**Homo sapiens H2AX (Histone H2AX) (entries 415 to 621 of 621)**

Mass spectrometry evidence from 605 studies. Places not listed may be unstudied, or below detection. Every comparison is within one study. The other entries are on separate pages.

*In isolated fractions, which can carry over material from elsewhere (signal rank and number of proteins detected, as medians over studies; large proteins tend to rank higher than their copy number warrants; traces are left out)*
HL-60 cells, nucleus — #3 of 1900 (1 study)
RPE1 cells, DNA-protein cross-links — #7 of 2200 (1 study)
U-87 MG cells, histones — #3 of 320 (1 study)
NCCIT cells, membranes — #10 of 3400 (1 study)
U2OS cells, chromatin — #12 of 4400 (2 studies, 11 to 13)
MDA-MB-231 cells, extracellular vesicles — #7 of 840 (3 studies, 5 to 160)
RL95-2 cells, extracellular vesicles — #11 of 1400 (1 study)
3D bone model, culture medium — #19 of 2300 (1 study)
T cells, extracellular vesicles — #11 of 560 (1 study)
ASC52telo cells, extracellular vesicles — #32 of 3700 (1 study)
retina, extracellular vesicles — #20 of 1300 (1 study)
ARPE-19 cells, extracellular vesicles — #27 of 1700 (1 study)
liver, RIPA-soluble fraction — #36 of 2200 (1 study)
fibroblasts, nucleus — #64 of 6600 (1 study)
breast, extracellular matrix — #26 of 540 (1 study)
fibroblasts, nucleus (Homo sapiens with Murine respirovirus) — #96 of 6600 (1 study)
H9 embryonic stem cells, acid extractome — #16 of 110 (1 study)
bronchial epithelial cells, mucus — #98 of 4000 (1 study)
liver, RIPA-insoluble fraction — #63 of 1600 (1 study)
subventricular zone, extracellular matrix — #45 of 700 (1 study)
Jurkat cells, extracellular vesicles — #81 of 1600 (1 study)
naive pluripotent stem cells, chromatin — #170 of 5600 (1 study)
nasal epithelial cells, mucus — #160 of 4000 (1 study)
lung fibroblasts, extracellular matrix — #78 of 850 (1 study)
pancreatic cancer cell lines, nucleus — #170 of 2800 (1 study)
U2OS cells, microtubule-enriched residue — #180 of 2800 (1 study)
RPE-1 cells, cell-derived extracellular matrix — #120 of 1200 (1 study)
HEK293F cells, cytoplasm — #270 of 5700 (1 study)
LNCaP cells, extracellular vesicles — #230 of 3800 (1 study)
HEK293 cells, Sarkosyl-soluble fraction — #240 of 3300 (1 study)
MCF7 cells, extracellular vesicles — #130 of 640 (2 studies, 4 to 250)
wound fluid, peptide fraction (<30 kDa filtrate) — #160 of 840 (1 study)
IMR-90 cells, insoluble fraction — #480 of 7300 (1 study)
engineered vascular tissue, ECM-enriched extract (guanidine) — #520 of 7800 (1 study)
glioblastoma cells, mitochondria-associated membranes — #520 of 7500 (1 study)
MDA-MB-231 cells, cell surface — #130 of 450 (1 study)
MCF10A cells, extracellular vesicles — #210 of 1000 (1 study)
frontal cortex, extracellular matrix — #210 of 900 (1 study)
primary NK cells, extracellular vesicles — #360 of 1700 (1 study)
K562 cells, lysosomes — #560 of 3700 (1 study)
fibroblasts, organelles — #770 of 6700 (1 study)
C91/PL cells, virions (Homo sapiens with Human T-lymphotropic virus 1) — #440 of 2100 (1 study)
iPSC-derived motor neurons, synaptosomes — #570 of 3300 (1 study)
ascites, extracellular vesicles — #410 of 1500 (1 study)
fibroblasts, organelles (Homo sapiens with Murine respirovirus) — #1100 of 6700 (1 study)
virions (Zaire ebolavirus with Homo sapiens) — #840 of 3300 (1 study)
HEK293T cells, mitochondria — #810 of 2700 (1 study)
HEK293 cells, chromatin — #1100 of 4500 (1 study)
cerebral cortex, synaptoneurosomes — #1200 of 5400 (1 study)
HEK293 cells, nucleoplasm — #980 of 3400 (1 study)

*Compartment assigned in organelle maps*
chromatin — U2OS cells, THP-1 cells, A549 cells

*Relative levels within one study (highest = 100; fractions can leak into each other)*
MCF7 cells 100, HCC1187 cells 74, LCC2 cells 73, HCC1569 cells 67, down to BT-549 cells 47
MCF7 cells 100, T47D cells 93, SUM149PT cells 87, CAL-51 cells 79, down to MDA-MB-157 cells 56
embryoid bodies 100, induced pluripotent stem cells 61, foreskin fibroblasts 48
HT-29 cells 100, induced pluripotent stem cells 69, RKO cells 56
embryoid bodies 100, embryonic stem cells 72, foreskin fibroblasts 44
embryoid bodies 100, embryonic stem cells 84, foreskin fibroblasts 48
ME-1 cells 100, KG-1a cells 64, SET-2 cells 42, OCI-AML2 cells 42, down to Kasumi-1 cells 14
HPB-ALL cells 100, MHH-CALL-3 cells 89, DND-41 cells 84, RPMI-8402 cells 84, down to CCRF-SB cells 32
SK-BR-3 cells membranes 100, PNT2 cells membranes 16, Caco-2 cells membranes 9
Jurkat cells 100, HEK293T cells 51, CAL-33 cells 40, SK-N-AS cells 19
stromal vascular fraction 100, white adipose tissue 24, adipocytes 8
Jurkat cells 100, NCI-H1975 cells 55, K562 cells 54, MCF7 cells 51, down to SK-MEL-2 cells 29
IGROV1 cells 100, A2780 cells 76, OVSAHO cells 74, ES-2 cells 73, down to CaOV3 cells 36
fractions of neural stem cells: nucleus 100, whole 8, cytosol 5
MCF10A cells 100, MDA-MB-231 cells 61, BT-549 cells 50

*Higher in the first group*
primary human brain astrocytes cultured from healthy cortical tissue; SARS-CoV-2 infection vs mock: 2.7-fold (n=3)
primary human brain astrocytes cultured from healthy cortical tissue; HIV-1 and SARS-CoV-2 co-infection vs mock: 2.4-fold (n=3)
human cerebral organoids derived from stem cells; day 25 vs day 0 of differentiation: 3.4-fold (n=4)
human cerebral organoids derived from stem cells; day 43 vs day 0 of differentiation: 1.7-fold (n=4)
human cerebral organoids derived from stem cells; day 70 vs day 0 of differentiation: 1.4-fold (n=4)
human cerebral organoids derived from stem cells; day 120 vs day 0 of differentiation: 1.6-fold (n=4)
10-week cortical organoids differentiated from human induced pluripotent stem cells vs human induced pluripotent stem cells (UCLiOO017-A-1 line); cortical organoids (IDMA medium) vs undifferentiated iPSCs: 17-fold (n=3)
embryoid bodies differentiated from human hi12 iPSCs vs human hi12 induced pluripotent stem cells; embryoid bodies vs iPSCs: 1.6-fold (n=3)
embryoid bodies differentiated from human H9 embryonic stem cells vs human H9 embryonic stem cells; embryoid body differentiation vs undifferentiated stem cells: 1.4-fold (n=3)
FACS-sorted erythroid cells from in vitro differentiation of human CD34+ hematopoietic stem and progenitor cells; polychromatophilic stage vs late basophilic stage: 1.8-fold (n=4)
FACS-sorted erythroid cells from in vitro differentiation of human CD34+ hematopoietic stem and progenitor cells; orthochromatic stage vs polychromatophilic stage: 1.7-fold (n=4)
human gingival fibroblasts cultured in vitro; HSV-1 infection 36 h vs 0 h: 1.6-fold (n=3)
human gingival fibroblasts cultured in vitro; HSV-1 infection 48 h vs 0 h: 1.5-fold (n=3)
human gingival fibroblasts cultured in vitro; HSV-1 infection 72 h vs 0 h: 1.6-fold (n=3)
human GSC456 glioblastoma stem cells; YRDC knockdown vs control knockdown, both in high threonine medium: 1.5-fold (n=4)
human HaCaT keratinocyte cells transduced with lentiviral shRNA; filaggrin shRNA knockdown vs scrambled shRNA control: 1.7-fold (n=4)
human HT-1080 fibrosarcoma cells; RSL3 vs vehicle (DMSO): 1.7-fold (n=3)
human HT-29 colorectal adenocarcinoma cells; 50 µM mitragynine (24 h) vs DMSO vehicle: 2.3-fold (n=5)
human Huh7 hepatoma cells; MERS-CoV infection (24 h) vs mock: 1.8-fold (n=3)
human imBMEP-A immortalized bone marrow erythroid progenitor cells; day 7 vs day 0 of differentiation: 2.6-fold (n=8)
H9 human embryonic stem cells differentiating into induced neurons by NGN2 induction; day 8 vs day 0 of neuronal differentiation: 1.9-fold (n=2)
H9 human embryonic stem cells differentiating into induced neurons by NGN2 induction; day 10 vs day 0 of neuronal differentiation: 1.8-fold (n=2)
H9 human embryonic stem cells differentiating into induced neurons by NGN2 induction; day 12 vs day 0 of neuronal differentiation: 1.5-fold (n=2)
human Ff-I01 iPSCs differentiated into hepatocyte-like cells in 2D culture; day 4 of differentiation vs day 0 iPSCs: 2.5-fold (n=2)
human Ff-I01 iPSCs differentiated into hepatocyte-like cells in 2D culture; day 7 of differentiation vs day 0 iPSCs: 7.1-fold (n=3)
human Ff-I01 iPSCs differentiated into hepatocyte-like cells in 2D culture; day 9 of differentiation vs day 0 iPSCs: 4.8-fold (n=3)
human Ff-I01 iPSCs differentiated into hepatocyte-like cells in 2D culture; day 11 of differentiation vs day 0 iPSCs: 4-fold (n=3); this study has 3 more such comparisons
immortalized human KM155C25 skeletal muscle satellite cells; differentiation day 1 (24 h) vs proliferating myoblasts (day -1): 1.4-fold (n=3)
formalin-fixed paraffin-embedded liver tissue from patients with hepatocellular carcinoma; lymphocyte-rich hepatocellular carcinoma vs adjacent normal tissue: 2-fold (n=13)
WHO grade I meningioma tumour tissue from patients; formalin-fixed paraffin-embedded vs fresh frozen preservation: 1.8-fold (n=8)
human MOLM-14 acute myeloid leukemia cells; 100 nM crenolanib vs DMSO control: 1.3-fold (n=3)
human MOLM-14 acute myeloid leukemia cells; crenolanib plus HPI-1 combination vs DMSO control: 1.3-fold (n=3)
human PC3 prostate cancer cells; 10 µM KBU2046 (72 h) vs DMSO vehicle: 1.8-fold (n=3)
in vitro differentiated human SGBS adipocytes; 10 µM TBBPA vs DMSO (8 days): 3.6-fold (n=4)
human SH-SY5Y neuroblastoma cells; differentiated vs undifferentiated, wild type: 1.7-fold (n=3)
human pluripotent stem cells differentiating into cerebral organoids; 8 days vs 0 min of differentiation: 1.3-fold (n=4)
human SW620 colorectal adenocarcinoma cells vs human SW480 colorectal adenocarcinoma cells; SW620 vs SW480 cells: 1.4-fold (n=3)
PMA-differentiated human THP-1 macrophages; MVA infection (12 h) vs mock-infected (12 h): 1.5-fold (n=2)
PMA-differentiated human THP-1 macrophages; MVA infection with cytosine arabinoside (12 h) vs mock-infected (12 h): 1.5-fold (n=2)
human U1 promonocytic cells latently infected with HIV-1; DON vs untreated: 1.4-fold (n=3)
human U1 promonocytic cells latently infected with HIV-1; DON plus prostratin vs untreated: 1.4-fold (n=3)

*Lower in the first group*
human A549 lung adenocarcinoma cells; bleomycin (60 ug/mL, 72 h) vs DMSO control: 1.8-fold (n=5)
primary B cells isolated from human peripheral blood and cultured; EBV infection (2 days) vs uninfected: 1.4-fold (n=3)
primary B cells isolated from human peripheral blood and cultured; EBV infection (4 days) vs uninfected: 3.2-fold (n=3)
primary B cells isolated from human peripheral blood and cultured; EBV infection (7 days) vs uninfected: 3.1-fold (n=3)
primary B cells isolated from human peripheral blood and cultured; EBV infection (14 days) vs uninfected: 3.2-fold (n=3)
primary B cells isolated from human peripheral blood and cultured; EBV infection (28 days) vs uninfected: 3.1-fold (n=3)
human BT-549 breast cancer cells vs human MCF-10A breast epithelial cells; BT-549 triple-negative breast cancer cells vs non-tumorigenic MCF-10A cells: 2-fold (n=9)
human Calu-3 cells; SARS-CoV-2 infection (24 h) vs mock: 1.6-fold (n=3)
secreted proteins in conditioned medium of cultured human cells; STM METTL3 inhibitor vs DMSO: 1.5-fold (n=4)
cultured human cells; STM METTL3 inhibitor vs DMSO: 1.3-fold (n=4)
acid-extracted nuclear proteins from human H9 embryonic stem cells; naive (passage 12 of conversion) vs primed hESCs: 1.6-fold (n=4)
human HCT116 colorectal cancer cells; BRG1 knockout after 8 months vs early time point: 1.4-fold (n=2)
human Flp-In T-REx HEK293 cells inducibly expressing V5-FLAG-tagged GCase or empty vector; E326K GCase overexpression vs empty vector: 1.7-fold (n=2)
human Flp-In T-REx HEK293 cells inducibly expressing V5-FLAG-tagged GCase or empty vector; L444P GCase overexpression vs empty vector: 1.7-fold (n=2)
total lysate of human IMR90 lung fibroblasts; replicative senescent vs proliferative: 1.6-fold (n=4)
proliferative early-passage human IMR90 lung fibroblasts; serum starvation (0.01% FBS, 1 day) vs complete medium: 1.6-fold (n=3)
human IMR90 lung fibroblasts; replicative senescence vs proliferative, both treated with 8 uM Bortezomib for 4 h: 1.7-fold (n=4)
NP-40-soluble proteins of human K562 cells; heat shock (0 h recovery) vs mock shock: 1.5-fold (n=3)
lysosomes isolated by Lyso-IP from human K562 CRISPRi cells (total lysosomal extract); MYLIP knockdown vs non-targeting control: 1.9-fold (n=3)
lysosomes isolated by Lyso-IP from human K562 CRISPRi cells (total lysosomal extract); ATP6V1E1 knockdown vs non-targeting control: 4-fold (n=3)
culture medium of human kidney PDGFRβ+ mesenchymal cells; TGF-β1 (96 h) vs untreated: 1.6-fold (n=3)
human LNCaP cells grown in charcoal-stripped serum medium; 10 nM R1881 vs ethanol vehicle: 1.5-fold (n=3)
human MDA-MB-231 breast cancer cells; palbociclib (7 days) vs DMSO, in serum-containing medium: 2.4-fold (n=2)
human MDA-MB-231 breast cancer cells; palbociclib (7 days) vs DMSO, serum-free medium for the last 24 h: 2.1-fold (n=3)
human MDA-MB-231 breast cancer cells vs human MCF-10A breast epithelial cells; MDA-MB-231 triple-negative breast cancer cells vs non-tumorigenic MCF-10A cells: 1.6-fold (n=9)
human NCI-H510 small cell lung cancer cells with doxycycline-inducible ONECUT2; ONECUT2 induction with doxycycline vs uninduced: 1.9-fold (n=4)
iPSC-derived neural stem cells from human donors; 3D neurosphere culture vs 2D monolayer culture: 1.7-fold (n=5)
human PaTu-8902 pancreatic cancer cells; 5 uM brequinar (7 days) vs DMSO: 1.6-fold (n=3)
human ReNcell neural stem cells differentiated into neurons; day 18 vs day 0 of neuronal induction, 2D culture: 1.3-fold (n=2)
human ReNcell neural stem cells differentiated into neurons; day 18 vs day 0 of neuronal induction, 3D culture: 2.4-fold (n=2)
human RPE1 cells arrested in G1 with palbociclib; palbociclib 6 days vs 2 days: 1.5-fold (n=3)
human RPE1 cells arrested in G1 with palbociclib; palbociclib alone (enlarged) vs palbociclib plus Torin1 for 6 days: 2.4-fold (n=3)
human RPE1 cells arrested in G1 with palbociclib; enlarged cells vs contact-inhibited cells, both in palbociclib for 6 days: 2-fold (n=3)
in vitro differentiated human SGBS adipocytes; 10 µM TBBPA vs DMSO (4 days): 1.9-fold (n=4)
in vitro differentiated human SGBS adipocytes; 10 µM TBBPS vs DMSO (4 days): 1.7-fold (n=4)
in vitro differentiated human SGBS adipocytes; 10 µM TCBPS vs DMSO (4 days): 1.9-fold (n=4)
human SKOV3-IP1 ovarian cancer cells; 500 nM decitabine vs untreated: 2.9-fold (n=3)

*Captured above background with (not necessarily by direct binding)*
EdU-labelled chromatin pull-downs from human cultured cells; 1 µM EdU vs no EdU: quantified only in 1 µM EdU (n=3)
engineered vascular tissues (fibrin-based 3D hydrogels) from primary human aortic smooth muscle cells, deglycosylated; guanidine-extracted ECM-enriched fraction vs tissue lysis buffer soluble fraction: 45-fold (n=7)
anti-GFP pull-downs from human HCT116 cells; UTP4-GFP pull-down vs control: 8.9-fold (n=3)
anti-GFP pull-downs from human HCT116 cells; PES1-GFP pull-down vs untagged control: 5.2-fold (n=5)
streptavidin pull-downs from human HEK293T cells expressing miniTurbo; G4PID pull-down vs miniTurbo alone: 6.6-fold (n=3)
streptavidin pull-downs of biotinylated proteins from live human HEK293T cells expressing APEX2 constructs; APEX2-lamin A fusion vs free APEX2: 2.5-fold (n=4)
native mononucleosome chromatin immunoprecipitates from human HEK293T cells; VPS72 antibody IP vs GFP antibody IP: 8.6-fold (n=2)
anti-FLAG pull-downs from human HEK293T cells; Flag-YTHDC1 pull-down vs empty vector pull-down: 3.9-fold (n=3)
His6-tagged bait pull-downs on m-IMAC columns from human MCF-7 cell lysate; His6-Max pull-down vs His6-GFP control pull-down: 4.2-fold (n=3, technical repeats)
RIME pull-downs from human OCI-Ly7 lymphoma cells; anti-BCOR pull-down vs rabbit IgG, DMSO-treated cells: 2.4-fold (n=4)
anti-GFP pull-downs from human U2OS (FRT) cells expressing GFP-tagged proteins; PARP1-GFP pull-down vs GFP alone, both UV-C irradiated: 3.2-fold (n=4)
anti-GFP pull-downs from human U2OS (FRT) cells expressing GFP-tagged proteins; GFP-PARP2 pull-down vs GFP alone, both UV-C irradiated: 4.3-fold (n=4)
anti-FLAG pull-downs from human U2OS cells overexpressing N-terminally FLAG-tagged constructs; FLAG-MRG15 wild type pull-down vs empty vector, no UV: 6.8-fold (n=2)

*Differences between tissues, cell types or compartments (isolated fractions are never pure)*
Homo sapiens; primary adipocytes vs stromal vascular fraction: 11-fold lower (n=7)
Homo sapiens ascites; EV-rich SEC fraction vs bulk protein SEC fraction: 11-fold higher (n=12)
Homo sapiens CD4+ T cells; nucleus vs cytosol, resting cells: 17-fold higher (n=3)
cortical brain tissue of healthy adult humans; isolated cerebral vessels vs bulk cortical tissue: 5.9-fold higher (n=4)
Homo sapiens; cultured fibroblasts vs cultured keratinocytes: 1.9-fold higher (n=5)
conditioned medium of human DiFi colorectal cancer cells; exomeres vs extracellular vesicle pellet, 2D culture: 2.2-fold higher (n=3)
conditioned medium of human DiFi colorectal cancer cells; supermeres vs extracellular vesicle pellet, 3D culture: 4.6-fold lower (n=3)
Homo sapiens; foreskin fibroblasts vs H9 embryonic stem cells: 1.6-fold lower (n=3)
Homo sapiens; foreskin fibroblasts vs HS980 embryonic stem cells: 1.8-fold lower (n=3)
Homo sapiens HEK293F cells; nuclear fraction vs cytoplasmic fraction: 51-fold higher (n=4)
Homo sapiens; HT-29 cells vs iPSCs: 1.5-fold higher (n=3)
sorted cells of the IDH1-mutant astrocytoma-derived line LGG275 after growth factor withdrawal; CD44-negative GLAST-negative oligodendrocyte-like cells vs CD44-positive GLAST-positive astrocyte-like cells: 2-fold higher (n=3)
human neural stem cells; nucleus vs whole cell input: 12-fold higher (n=4)
human neural stem cells; nucleus vs cytosol: 17-fold higher (n=4)
Homo sapiens; hSYN1::dTomato+ neurons vs SOX2::EGFP+ progenitors at day 90: 1.4-fold lower (n=3)
Homo sapiens; PC3 vs 22RV1 cells, both vehicle controls in full medium: 1.8-fold lower (n=2)
Homo sapiens; SCC-25 cells vs HSC-6 cells: 1.6-fold lower (n=3)
Homo sapiens; whole adipose tissue vs stromal vascular fraction: 4-fold lower (n=7)

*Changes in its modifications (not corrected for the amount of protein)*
K134 acetylation (P16104): human HAP1 cells; MS-275 (3 µM, 24 h) vs untreated: 2.1-fold higher (n=3)
K134 acetylation (P16104): human HAP1 cells; HDAC3 knockout with catalytically inactive HDAC3 vs wild type: 1.5-fold higher (n=3)
S122 phosphorylation (P16104): human OVCAR5 ovarian cancer cells; cisplatin for 24 h vs untreated, V5-CT45 cells: 3.7-fold lower (n=4)
S122 phosphorylation (P16104): human PANC-1 pancreatic carcinoma cells; vvDD-IL2 vaccinia virus infection vs mock: 1.4-fold lower (n=4)
S122 phosphorylation (P16104): human pancreatic ductal adenocarcinoma cells; copanlisib plus subasumstat (24 h) vs vehicle control (24 h): 2.4-fold lower (n=3)
S122 phosphorylation (P16104): human pluripotent stem cells differentiating into cerebral organoids; 1 day vs 0 min of differentiation: 1.7-fold lower (n=4)
S122 phosphorylation (P16104): human pluripotent stem cells differentiating into cerebral organoids; 4 days vs 0 min of differentiation: 2.2-fold lower (n=4)
S122 phosphorylation (P16104): human pluripotent stem cells differentiating into cerebral organoids; 8 days vs 0 min of differentiation: 2.6-fold lower (n=4)
S122 phosphorylation (P16104): human SW-480 colorectal adenocarcinoma cells; LB-100 (4 µM, 12 h) vs untreated: 4.9-fold higher (n=4)
S140 phosphorylation (P16104): human Jurkat T cells; activation for 15 min vs unstimulated: 6.8-fold higher (n=3)
S140 phosphorylation (P16104): human Jurkat T cells; activation for 6 h vs unstimulated: 6.3-fold higher (n=3)
S140 phosphorylation (P16104): human Jurkat T cells; activation for 18 h vs unstimulated: 2.9-fold higher (n=3)
S140 phosphorylation (P16104): human liver cancer cells; PIM3 overexpression vs control: 1.7-fold lower (n=3)
S140 phosphorylation (P16104): human MIA PaCa-2 pancreatic cancer cells grown in 3D ultra-low adherence culture; ARS-1620 (24 h) vs DMSO: 3.9-fold higher (n=3)
S140 phosphorylation (P16104): human MIA PaCa-2 pancreatic cancer cells; MRTX1257 (24 h) vs DMSO: 2.9-fold higher (n=4)
S140 phosphorylation (P16104): human MM.1S multiple myeloma cells; z-VAD-FMK added to carfilzomib vs carfilzomib alone: 5.4-fold lower (n=3)
S140 phosphorylation (P16104): human retinal pigment epithelial cells; USP7 inhibitor (4 h) vs untreated: 1.5-fold higher (n=2)
S140 phosphorylation (P16104): human RPE1 epithelial cells; DYRK1B-SFB overexpression (doxycycline, 36 h) vs DYRK1B control line: 1.4-fold lower (n=2)
S140 phosphorylation (P16104): human RPE-1 retinal pigment epithelial cells; DYRK1A(WT)-SFB overexpression vs parental: 2.1-fold lower (n=4)
S140 phosphorylation (P16104): human RPE-1 retinal pigment epithelial cells; kinase-dead DYRK1A(K188R)-SFB vs wild-type DYRK1A-SFB overexpression: 1.9-fold higher (n=4)
S140 phosphorylation (P16104): human skin-derived mast cells cultured from skin; SCF (30 min) vs untreated: 2.2-fold lower (n=3)
S140 phosphorylation (P16104): human skin-derived mast cells cultured from foreskin tissue; SCF (30 min) vs untreated: 2.2-fold lower (n=3)
S140 phosphorylation (P16104): human SW837 colorectal cancer cells; MRTX1257 (24 h) vs DMSO: 1.3-fold lower (n=4)
T121 phosphorylation (P16104): human PANC-1 pancreatic carcinoma cells; vvDD-IL2 vaccinia virus infection vs mock: 1.9-fold lower (n=4)
T121 phosphorylation (P16104): human pluripotent stem cells differentiating into cerebral organoids; 1 day vs 0 min of differentiation: 1.6-fold lower (n=4)
T121 phosphorylation (P16104): human pluripotent stem cells differentiating into cerebral organoids; 4 days vs 0 min of differentiation: 2.7-fold lower (n=4)
T121 phosphorylation (P16104): human pluripotent stem cells differentiating into cerebral organoids; 8 days vs 0 min of differentiation: 2.1-fold lower (n=4)
T137 phosphorylation (P16104): human 59M ovarian cancer cells; CT45 siRNA vs control siRNA, untreated: 1.6-fold higher (n=4)
Y143 phosphorylation (P16104): human MIA PaCa-2 pancreatic cancer cells; MRTX1257 (24 h) vs DMSO: 3.9-fold higher (n=4)
Y143 phosphorylation (P16104): human RPE-1 retinal pigment epithelial cells; DYRK1A(WT)-SFB overexpression vs parental: 1.6-fold lower (n=4)
Y143 phosphorylation (P16104): human RPE-1 retinal pigment epithelial cells; kinase-dead DYRK1A(K188R)-SFB vs wild-type DYRK1A-SFB overexpression: 1.4-fold higher (n=4)
Y143 phosphorylation (P16104): human pluripotent stem cells differentiating into cerebral organoids; 8 days vs 0 min of differentiation: 1.6-fold higher (n=4)